Protein disulfide isomerase (TCDM_08446) in Trypanosoma cruzi

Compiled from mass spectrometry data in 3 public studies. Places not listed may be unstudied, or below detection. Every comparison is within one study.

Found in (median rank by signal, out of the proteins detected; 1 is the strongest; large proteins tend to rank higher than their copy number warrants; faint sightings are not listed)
- cultured cells	#1200 of 3200 (3 studies, 720 to 1300)
- cultured cells	#1300 of 1900 (1 study)

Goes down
- Trypanosoma cruzi Sylvio X10 amastigotes purified from infected H9-C2 cardiomyocyte cultures vs Trypanosoma cruzi Sylvio X10 epimastigotes from axenic culture | amastigotes vs epimastigotes | 6.8x (n=4)
- Trypanosoma cruzi Sylvio X10 cell culture-derived trypomastigotes from infected H9-C2 cardiomyocyte cultures vs Trypanosoma cruzi Sylvio X10 epimastigotes from axenic culture | cell-derived trypomastigotes vs epimastigotes | 4.2x (n=4)